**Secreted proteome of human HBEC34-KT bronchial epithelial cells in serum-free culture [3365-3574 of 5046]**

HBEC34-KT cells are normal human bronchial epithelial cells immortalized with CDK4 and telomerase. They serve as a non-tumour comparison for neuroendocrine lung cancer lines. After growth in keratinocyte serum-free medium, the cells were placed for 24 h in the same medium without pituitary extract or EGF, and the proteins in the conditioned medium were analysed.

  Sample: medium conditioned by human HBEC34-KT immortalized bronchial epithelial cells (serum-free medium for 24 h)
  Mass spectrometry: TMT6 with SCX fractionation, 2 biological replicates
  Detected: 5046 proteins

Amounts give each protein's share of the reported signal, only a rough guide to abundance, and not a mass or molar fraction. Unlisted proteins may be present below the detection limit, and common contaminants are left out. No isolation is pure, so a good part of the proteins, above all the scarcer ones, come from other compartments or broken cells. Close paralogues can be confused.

| gene | name | abundance (ppm) | found in | known location |
| --- | --- | --- | --- | --- |
| SERPINB8 | Serpin B8 | 32 | 1/2 | cytoplasm |
| IGBP1 | Immunoglobulin-binding protein 1 | 32 | 2/2 | cytoplasm |
| PRXL2A | Peroxiredoxin-like 2A | 32 | 2/2 | cytoplasm and secreted |
| TRAPPC9 | Trafficking protein particle complex subunit 9 | 31 | 1/2 | Golgi and endoplasmic reticulum |
| NELFA | Negative elongation factor A | 31 | 2/2 | nucleus |
| THOC5 | THO complex subunit 5 | 31 | 2/2 | nucleus and cytoplasm |
| POLR2H | DNA-directed RNA polymerases I, II, and III subunit RPABC3 | 31 | 2/2 | nucleus and nucleolus |
| CTHRC1 | Collagen triple helix repeat-containing protein 1 | 31 | 2/2 | secreted and extracellular space |
| ZPR1 | Zinc finger protein ZPR1 | 31 | 2/2 | nucleus and nucleolus |
| TM9SF1 | E9PSI1_HUMAN Transmembrane 9 superfamily member 1 | 31 | 1/2 |  |
| DYRK1A | Dual specificity tyrosine-phosphorylation-regulated kinase 1A | 31 | 2/2 | nucleus |
| RAB2A | Ras-related protein Rab-2A | 31 | 2/2 | endoplasmic reticulum and melanosome |
| CDK16 | Cyclin-dependent kinase 16 | 31 | 2/2 | cytoplasm and cytoplasmic vesicle |
| AFAP1 | Actin filament-associated protein 1 | 31 | 1/2 | cytoplasm and cytoskeleton |
| RTN3 | Reticulon-3 | 31 | 2/2 | endoplasmic reticulum and Golgi |
| NHERF2 | Na(+)/H(+) exchange regulatory cofactor NHE-RF2 | 31 | 2/2 | endomembrane system and nucleus |
| GOLIM4 | Golgi integral membrane protein 4 | 31 | 2/2 | Golgi and endosome membrane |
| FOXK1 | Forkhead box protein K1 | 31 | 2/2 | nucleus and cytoplasm |
| AGO1 | Protein argonaute-1 | 31 | 2/2 | cytoplasm and p-body |
| BUB1B | Mitotic checkpoint serine/threonine-protein kinase BUB1 beta | 31 | 2/2 | cytoplasm and nucleus |
| RAB5B | Ras-related protein Rab-5B | 31 | 2/2 | cell membrane and early endosome membrane |
| TRAF2 | TNF receptor-associated factor 2 | 31 | 2/2 | cytoplasm |
| ABRACL | Costars family protein ABRACL | 31 | 2/2 |  |
| CCDC9 | Coiled-coil domain-containing protein 9 | 31 | 2/2 |  |
| MRPL50 | Large ribosomal subunit protein mL50 | 31 | 2/2 | mitochondrion |
| GPATCH8 | G patch domain-containing protein 8 | 31 | 2/2 |  |
| OGT | UDP-N-acetylglucosamine--peptide N-acetylglucosaminyltransferase 110 kDa subunit | 31 | 2/2 | nucleus and cytoplasm |
| BRIX1 | Ribosome biogenesis protein BRX1 homolog | 31 | 2/2 | nucleus and nucleolus |
| NPNT | Nephronectin | 31 | 1/2 | secreted and extracellular space |
| TECR | Very-long-chain enoyl-CoA reductase | 31 | 2/2 | endoplasmic reticulum |
| TCF12 | Transcription factor 12 | 31 | 2/2 | nucleus |
| TNR | Tenascin-R | 31 | 1/2 | secreted and extracellular space |
| ILVBL | 2-hydroxyacyl-CoA lyase 2 | 31 | 2/2 | endoplasmic reticulum |
| CCDC22 | Coiled-coil domain-containing protein 22 | 31 | 2/2 | endosome and cytoplasm |
| RABGEF1 | Rab5 GDP/GTP exchange factor | 31 | 2/2 | cytoplasm and early endosome |
| NCAPD3 | Condensin-2 complex subunit D3 | 31 | 2/2 | nucleus |
| ACTL6B | Actin-like protein 6B | 31 | 1/2 | nucleus |
| NXN | Nucleoredoxin | 31 | 2/2 | cytoplasm and cytosol |
| TCEAL4 | Transcription elongation factor A protein-like 4 | 31 | 2/2 | nucleus |
| RAB23 | Ras-related protein Rab-23 | 31 | 2/2 | cell membrane and cytoplasm |
| WDCP | WD repeat and coiled-coil-containing protein | 31 | 2/2 |  |
| NBN | Nibrin | 31 | 2/2 | nucleus and chromosome |
| SUCLG2 | Succinate--CoA ligase [GDP-forming] subunit beta, mitochondrial | 31 | 2/2 | mitochondrion |
| NCBP3 | Nuclear cap-binding protein subunit 3 | 31 | 2/2 | nucleus and cytoplasm |
| PPP1R8 | Nuclear inhibitor of protein phosphatase 1 | 31 | 2/2 | nucleus and cytoplasm |
| TRIM24 | Transcription intermediary factor 1-alpha | 31 | 2/2 | nucleus and cytoplasm |
| ARF4 | ADP-ribosylation factor 4 | 31 | 2/2 | Golgi and membrane |
| DNAJC5 | DnaJ homolog subfamily C member 5 | 31 | 2/2 | cytoplasm and cytosol |
| DYNC1I1 | Cytoplasmic dynein 1 intermediate chain 1 | 31 | 1/2 | cytoplasm and chromosome |
| DGUOK | Deoxyguanosine kinase, mitochondrial | 31 | 2/2 | mitochondrion |
| TRIP12 | E3 ubiquitin-protein ligase TRIP12 | 31 | 2/2 | nucleus and nucleoplasm |
| TM9SF2 | Transmembrane 9 superfamily member 2 | 31 | 2/2 | endosome membrane and Golgi |
| LGALS8 | Galectin-8 | 31 | 1/2 | cytoplasmic vesicle and cytoplasm |
| TCN2 | Transcobalamin-2 | 31 | 1/2 | secreted |
| ATXN7L3B | Ataxin-7-like protein 3B | 31 | 2/2 | cytoplasm |
| SERGEF | Secretion-regulating guanine nucleotide exchange factor | 31 | 2/2 | cytoplasm and nucleus |
| INTS2 | Integrator complex subunit 2 | 31 | 2/2 | nucleus and cytoplasm |
| ECHDC1 | Ethylmalonyl-CoA decarboxylase | 30 | 1/2 | cytoplasm and cytosol |
| ELMO2 | Engulfment and cell motility protein 2 | 30 | 2/2 | cytoplasm and cytosol |
| ARL8B | ADP-ribosylation factor-like protein 8B | 30 | 1/2 | late endosome membrane and lysosome |
| PDE4DIP | Myomegalin | 30 | 1/2 | Golgi and cytoplasm |
| BAG1 | BAG family molecular chaperone regulator 1 | 30 | 2/2 | nucleus and cytoplasm |
| GOLGA7 | Golgin subfamily A member 7 | 30 | 2/2 | Golgi |
| CRACD | Capping protein-inhibiting regulator of actin dynamics | 30 | 2/2 | cytoplasm and cytosol |
| PCBP4 | Poly(rC)-binding protein 4 | 30 | 2/2 | cytoplasm |
| NT5DC3 | 5'-nucleotidase domain-containing protein 3 | 30 | 2/2 |  |
| COX6B1 | Cytochrome c oxidase subunit 6B1 | 30 | 1/2 | mitochondrion |
| EEF1E1 | Eukaryotic translation elongation factor 1 epsilon-1 | 30 | 2/2 | cytoplasm and cytosol |
| UBXN6 | UBX domain-containing protein 6 | 30 | 2/2 | cytoplasm and cytosol |
| DNAJA4 | DnaJ homolog subfamily A member 4 | 30 | 1/2 | membrane |
| ADAM22 | Disintegrin and metalloproteinase domain-containing protein 22 | 30 | 2/2 | cell membrane and cell projection |
| S100A16 | Protein S100-A16 | 30 | 2/2 | nucleus and nucleolus |
| TMA16 | Translation machinery-associated protein 16 | 30 | 2/2 | nucleus |
| TRMT5 | tRNA (guanine(37)-N(1))-methyltransferase | 30 | 2/2 | mitochondrion and nucleus |
| EXOC3 | Exocyst complex component 3 | 30 | 2/2 | cytoplasm and perinuclear region |
| M6PR | Cation-dependent mannose-6-phosphate receptor | 30 | 2/2 | lysosome |
| TP53I3 | Quinone oxidoreductase PIG3 | 30 | 2/2 |  |
| POLD3 | DNA polymerase delta subunit 3 | 30 | 2/2 | cytoplasm and nucleus |
| CDC27 | Cell division cycle protein 27 homolog | 30 | 2/2 | nucleus and cytoplasm |
| OLFML3 | Olfactomedin-like protein 3 | 30 | 2/2 | secreted |
| CAMSAP2 | Calmodulin-regulated spectrin-associated protein 2 | 30 | 2/2 | cytoplasm and cytoskeleton |
| ZNF280C | Zinc finger protein 280C | 30 | 2/2 | nucleus |
| HM13 | Signal peptide peptidase | 30 | 2/2 | endoplasmic reticulum and membrane |
| SYTL4 | Synaptotagmin-like protein 4 | 30 | 2/2 | membrane and cell membrane |
| RRM2B | Ribonucleoside-diphosphate reductase subunit M2 B | 30 | 2/2 | cytoplasm and nucleus |
| SH3GLB1 | Endophilin-B1 | 30 | 2/2 | cytoplasm and Golgi |
| SPOUT1 | 28S rRNA (uridine-N(3))-methyltransferase | 30 | 2/2 | cytoplasm and cytoskeleton |
| AGT | Angiotensinogen | 30 | 1/2 | secreted |
| ZNF24 | Zinc finger protein 24 | 30 | 2/2 | nucleus |
| PON1 | Serum paraoxonase/arylesterase 1 | 30 | 1/2 | secreted and extracellular space |
| RPS6KB1 | Ribosomal protein S6 kinase beta-1 | 30 | 1/2 | synapse and synaptosome |
| TMX3 | Protein disulfide-isomerase TMX3 | 30 | 2/2 | endoplasmic reticulum |
| PADI2 | Protein-arginine deiminase type-2 | 30 | 2/2 | cytoplasm |
| CDCP1 | CUB domain-containing protein 1 | 30 | 1/2 | cell membrane and secreted |
| NOL11 | Nucleolar protein 11 | 30 | 2/2 | nucleus and nucleolus |
| TRUB1 | Pseudouridylate synthase TRUB1 | 30 | 2/2 | nucleus and cytoplasm |
| SNU13 | NHP2-like protein 1 | 30 | 2/2 | nucleus and nucleolus |
| ANKMY2 | Ankyrin repeat and MYND domain-containing protein 2 | 30 | 2/2 | cell projection and cilium |
| TSSC4 | U5 small nuclear ribonucleoprotein TSSC4 | 29 | 2/2 | nucleus and cytoplasm |
| FYTTD1 | UAP56-interacting factor | 29 | 2/2 | nucleus and nucleoplasm |
| COPS8 | COP9 signalosome complex subunit 8 | 29 | 2/2 | cytoplasm and nucleus |
| UBQLN2 | Ubiquilin-2 | 29 | 2/2 | cytoplasm and nucleus |
| UTP14A | U3 small nucleolar RNA-associated protein 14 homolog A | 29 | 2/2 | nucleus and nucleolus |
| TOM1L1 | TOM1-like protein 1 | 29 | 2/2 | Golgi and endosome membrane |
| SMAP2 | Stromal membrane-associated protein 2 | 29 | 2/2 | cytoplasm |
| MBD2 | Methyl-CpG-binding domain protein 2 | 29 | 2/2 | nucleus and chromosome |
| LHPP | Phospholysine phosphohistidine inorganic pyrophosphate phosphatase | 29 | 2/2 | cytoplasm and nucleus |
| TTC28 | Tetratricopeptide repeat protein 28 | 29 | 2/2 | cytoplasm and cytoskeleton |
| ASCC1 | Activating signal cointegrator 1 complex subunit 1 | 29 | 2/2 | nucleus |
| TTC5 | Tetratricopeptide repeat protein 5 | 29 | 2/2 | nucleus and cytoplasm |
| ACADS | Short-chain specific acyl-CoA dehydrogenase, mitochondrial | 29 | 2/2 | mitochondrion |
| UBE2T | Ubiquitin-conjugating enzyme E2 T | 29 | 2/2 | nucleus |
| ARL8A | ADP-ribosylation factor-like protein 8A | 29 | 2/2 | late endosome membrane and lysosome |
| GTF3C4 | General transcription factor 3C polypeptide 4 | 29 | 2/2 | nucleus |
| AAK1 | AP2-associated protein kinase 1 | 29 | 2/2 | cell membrane and membrane |
| MRTFB | Myocardin-related transcription factor B | 29 | 2/2 | nucleus |
| PPP4C | Serine/threonine-protein phosphatase 4 catalytic subunit | 29 | 2/2 | cytoplasm and nucleus |
| TTC4 | Tetratricopeptide repeat protein 4 | 29 | 2/2 | nucleus and nucleoplasm |
| PCDHB8 | Protocadherin beta-8 | 29 | 1/2 | cell membrane |
| FAM136A | Protein FAM136A | 29 | 2/2 |  |
| KMT2A | Histone-lysine N-methyltransferase 2A | 29 | 2/2 | nucleus |
| GPRC5C | G-protein coupled receptor family C group 5 member C | 29 | 2/2 | cell membrane and cytoplasmic vesicle membrane |
| RMDN1 | Regulator of microtubule dynamics protein 1 | 29 | 2/2 | cytoplasm and cytoskeleton |
| MINK1 | Misshapen-like kinase 1 | 29 | 2/2 | cytoplasm and postsynaptic density |
| PAK1IP1 | p21-activated protein kinase-interacting protein 1 | 29 | 2/2 | nucleus and nucleolus |
| EXD2 | Exonuclease 3'-5' domain-containing protein 2 | 29 | 1/2 | mitochondrion and nucleus |
| RASA2 | Ras GTPase-activating protein 2 | 29 | 1/2 | cytoplasm and perinuclear region |
| LSM6 | U6 snRNA-associated Sm-like protein LSm6 | 29 | 2/2 | cytoplasm and nucleus |
| FAT3 | Protocadherin Fat 3 | 29 | 1/2 | membrane |
| H2AZ2 | Histone H2A.V | 29 | 2/2 | nucleus and chromosome |
| MADD | MAP kinase-activating death domain protein | 29 | 1/2 | cell membrane and cytoplasm |
| COL1A1 | Collagen alpha-1(I) chain | 29 | 2/2 | secreted and extracellular space |
| C5orf22 | UPF0489 protein C5orf22 | 29 | 2/2 |  |
| COX4I1 | Cytochrome c oxidase subunit 4 isoform 1, mitochondrial | 29 | 2/2 | mitochondrion |
| SMG7 | Nonsense-mediated mRNA decay factor SMG7 | 28 | 1/2 | cytoplasm and nucleus |
| RPL38 | Large ribosomal subunit protein eL38 | 28 | 2/2 | cytoplasm |
| KLHL42 | Kelch-like protein 42 | 28 | 1/2 | cytoplasm and cytoskeleton |
| ABCA13 | ATP-binding cassette sub-family A member 13 | 28 | 2/2 | cytoplasmic vesicle membrane |
| HPF1 | Histone PARylation factor 1 | 28 | 2/2 | chromosome and nucleus |
| REL | Proto-oncogene c-Rel | 28 | 2/2 | nucleus |
| GNB2 | Guanine nucleotide-binding protein G(I)/G(S)/G(T) subunit beta-2 | 28 | 2/2 | cytoplasm and perinuclear region |
| MPST | 3-mercaptopyruvate sulfurtransferase | 28 | 2/2 | cytoplasm and mitochondrion |
| POGLUT2 | Protein O-glucosyltransferase 2 | 28 | 2/2 | endoplasmic reticulum |
| NEDD4L | E3 ubiquitin-protein ligase NEDD4-like | 28 | 2/2 | cytoplasm and Golgi |
| CHRDL1 | Chordin-like protein 1 | 28 | 2/2 | secreted |
| WDR33 | pre-mRNA 3' end processing protein WDR33 | 28 | 2/2 | nucleus |
| SLFN13 | Schlafen family member 13 | 28 | 2/2 | cytoplasm |
| POLD2 | DNA polymerase delta subunit 2 | 28 | 2/2 | nucleus |
| STRN4 | Striatin-4 | 28 | 2/2 | cytoplasm |
| NRBP1 | Nuclear receptor-binding protein | 28 | 2/2 | cytoplasm and cell cortex |
| ENDOD1 | Endonuclease domain-containing 1 protein | 28 | 2/2 | secreted |
| RFC3 | Replication factor C subunit 3 | 28 | 2/2 | nucleus |
| BIN1 | Myc box-dependent-interacting protein 1 | 28 | 1/2 | nucleus and cytoplasm |
| KIFC1 | Kinesin-like protein KIFC1 | 28 | 2/2 | nucleus and cytoplasm |
| MIF | Macrophage migration inhibitory factor | 28 | 2/2 | secreted and cytoplasm |
| RTCA | RNA 3'-terminal phosphate cyclase | 28 | 2/2 | nucleus and nucleoplasm |
| NCBP2 | Nuclear cap-binding protein subunit 2 | 28 | 2/2 | nucleus and cytoplasm |
| HECTD3 | E3 ubiquitin-protein ligase HECTD3 | 28 | 2/2 | cytoplasm and perinuclear region |
| OCIAD1 | OCIA domain-containing protein 1 | 28 | 2/2 | endosome |
| ECE2 | ECE2_HUMAN Endothelin-converting enzyme 2 | 28 | 2/2 |  |
| CCZ1 | Vacuolar fusion protein CCZ1 homolog | 28 | 2/2 | lysosome |
| NOPCHAP1 | NOP protein chaperone 1 | 28 | 2/2 | nucleus |
| LNPK | Endoplasmic reticulum junction formation protein lunapark | 28 | 2/2 | endoplasmic reticulum |
| VPS25 | Vacuolar protein-sorting-associated protein 25 | 28 | 2/2 | cytoplasm and endosome membrane |
| TUBB2B | Tubulin beta-2B chain | 28 | 2/2 | cytoplasm and cytoskeleton |
| NCOA7 | Nuclear receptor coactivator 7 | 28 | 2/2 | nucleus |
| GTF2A2 | Transcription initiation factor IIA subunit 2 | 28 | 2/2 | nucleus |
| GPC6 | Glypican-6 | 28 | 2/2 | cell membrane and secreted |
| QPCT | Glutaminyl-peptide cyclotransferase | 28 | 2/2 | secreted |
| RRS1 | Ribosome biogenesis regulatory protein homolog | 28 | 2/2 | nucleus and nucleolus |
| SEC61A1 | Protein transport protein Sec61 subunit alpha isoform 1 | 28 | 2/2 | endoplasmic reticulum |
| PLEKHF2 | Pleckstrin homology domain-containing family F member 2 | 28 | 2/2 | early endosome membrane and endoplasmic reticulum |
| FKBP2 | Peptidyl-prolyl cis-trans isomerase FKBP2 | 28 | 2/2 | endoplasmic reticulum |
| PCIF1 | mRNA (2'-O-methyladenosine-N(6)-)-methyltransferase | 28 | 2/2 | nucleus |
| LARP4 | La-related protein 4 | 28 | 2/2 | cytoplasm and stress granule |
| EIF2D | Eukaryotic translation initiation factor 2D | 28 | 2/2 | cytoplasm |
| MTHFR | Methylenetetrahydrofolate reductase (NADPH) | 28 | 1/2 |  |
| WDR43 | WD repeat-containing protein 43 | 28 | 2/2 | nucleus and nucleolus |
| PDK3 | [Pyruvate dehydrogenase (acetyl-transferring)] kinase isozyme 3, mitochondrial | 28 | 2/2 | mitochondrion |
| IGF1R | Insulin-like growth factor 1 receptor | 28 | 2/2 | cell membrane |
| EP300 | Histone acetyltransferase p300 | 28 | 2/2 | cytoplasm and nucleus |
| PLXDC2 | Plexin domain-containing protein 2 | 28 | 1/2 | membrane |
| PRKG2 | cGMP-dependent protein kinase 2 | 28 | 1/2 | apical cell membrane |
| POGLUT1 | Protein O-glucosyltransferase 1 | 27 | 2/2 | endoplasmic reticulum |
| STON2 | Stonin-2 | 27 | 1/2 | cytoplasm and membrane |
| GAS2 | Growth arrest-specific protein 2 | 27 | 1/2 | cytoplasm and cytoskeleton |
| BAZ1A | Bromodomain adjacent to zinc finger domain protein 1A | 27 | 2/2 | nucleus |
| MAK16 | Protein MAK16 homolog | 27 | 2/2 | nucleus and nucleolus |
| GSTA4 | Glutathione S-transferase A4 | 27 | 2/2 | cytoplasm |
| CALCOCO2 | Calcium-binding and coiled-coil domain-containing protein 2 | 27 | 2/2 | cytoplasm and perinuclear region |
| FDX1 | Adrenodoxin, mitochondrial | 27 | 2/2 | mitochondrion |
| YJU2 | Splicing factor YJU2 | 27 | 2/2 | nucleus |
| TOE1 | Target of EGR1 protein 1 | 27 | 2/2 | nucleus and nucleolus |
| NRXN3 | Neurexin-3 | 27 | 2/2 | presynaptic cell membrane |
| RPS29 | Small ribosomal subunit protein uS14 | 27 | 2/2 | cytoplasm and cytosol |
| FARP2 | FERM, ARHGEF and pleckstrin domain-containing protein 2 | 27 | 2/2 |  |
| FMNL2 | Formin-like protein 2 | 27 | 2/2 | cytoplasm |
| RPTOR | Regulatory-associated protein of mTOR | 27 | 2/2 | lysosome and cytoplasm |
| DNAH9 | Dynein axonemal heavy chain 9 | 27 | 1/2 | cytoplasm and cytoskeleton |
| IQGAP3 | Ras GTPase-activating-like protein IQGAP3 | 27 | 2/2 |  |
| TRIM26 | Tripartite motif-containing protein 26 | 27 | 2/2 | cytoplasm and nucleus |
| PPIH | Peptidyl-prolyl cis-trans isomerase H | 27 | 2/2 | nucleus and cytoplasm |
| TERF2 | Telomeric repeat-binding factor 2 | 27 | 2/2 | nucleus and chromosome |
| CDC23 | Cell division cycle protein 23 homolog | 27 | 2/2 |  |
| NOP14 | Nucleolar protein 14 | 27 | 2/2 | nucleus and nucleolus |
| PHF2 | Lysine-specific demethylase PHF2 | 27 | 2/2 | nucleus and nucleolus |
| GSK3B | Glycogen synthase kinase-3 beta | 27 | 2/2 | cytoplasm and nucleus |
| COG8 | Conserved oligomeric Golgi complex subunit 8 | 27 | 2/2 | Golgi |
| PIK3C3 | Phosphatidylinositol 3-kinase catalytic subunit type 3 | 27 | 2/2 | midbody and late endosome |
| ATP5F1E | ATP synthase F(1) complex subunit epsilon, mitochondrial | 27 | 2/2 | mitochondrion |